Heart mitochondrial proteome of Clpp knockout versus wild-type mice

CLPP is the proteolytic subunit of ClpXP, a protease in the mitochondrial matrix in which the unfoldase CLPX recognizes substrates and threads them into the CLPP chamber for degradation. Mitochondria were isolated from the hearts of 17-week-old Clpp knockout and wild-type mice. Proteins from each genotype were labelled with heavy or light formaldehyde and compared after trypsin digestion.

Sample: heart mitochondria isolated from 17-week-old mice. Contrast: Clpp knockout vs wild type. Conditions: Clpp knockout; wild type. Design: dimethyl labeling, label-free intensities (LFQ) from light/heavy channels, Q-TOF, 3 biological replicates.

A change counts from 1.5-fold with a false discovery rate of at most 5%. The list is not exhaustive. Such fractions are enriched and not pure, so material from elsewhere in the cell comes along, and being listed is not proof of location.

Of 200 proteins tested, 15 were higher and 25 lower in “Clpp knockout” than in “wild type”.

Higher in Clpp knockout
gene name	factor	q
Chchd2	7x	0.003
Clpx	3.2x	0.003
Ech1	3.1x	0.003
Oat	2.9x	0.005
Trap1	2.7x	0.003
Hspa9	2.6x	0.003
Dnaja3	2.5x	0.003
Pdk4	2.5x	0.003
Pdk2	2.4x	0.003
Gfm1	2.2x	0.01
Mthfd2	1.9x	0.02
Lrpprc	1.7x	0.02
Lonp1	1.6x	0.02
Ogdhl	1.5x	0.02
Slirp	1.5x	0.02

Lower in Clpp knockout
gene name	factor	q
Aifm1	2.8x	0.02
Ndufa7	2.1x	0.01
Mpc2	2.1x	0.02
Ndufa8	2x	0.01
Ndufc2	2x	0.02
Ndufb8	2x	0.02
Ndufs4	2x	0.01
Ndufa5	1.9x	0.01
Ndufa6	1.9x	0.01
Glud1	1.9x	0.01
Ndufb4	1.8x	0.01
Ndufb10	1.8x	0.01
Actn1/Actn2/Actn3/…	1.8x	0.02
Ndufb1	1.7x	0.02
Ndufa2	1.7x	0.01
Ndufa13	1.7x	0.03
Ndufa9	1.6x	0.02
Ndufb9	1.6x	0.02
Ndufb5	1.6x	0.02
Ndufa12	1.6x	0.02
Ndufb11	1.6x	0.02
Ndufv2	1.5x	0.02
Ndufs3	1.5x	0.02
Cpt2	1.5x	0.02
Ndufb6	1.5x	0.02

CLPX itself is higher in the knockout, together with matrix chaperones (HSPA9, TRAP1, DNAJA3), ornithine aminotransferase and factors of mitochondrial gene expression (LRPPRC, GFM1, SLIRP). These fit the accumulation of ClpXP substrates and partners when the protease is lost. Many subunits of respiratory complex I are lower across both its matrix arm and its membrane arm, which points to reduced complex I levels. The material is a crude mitochondrial fraction.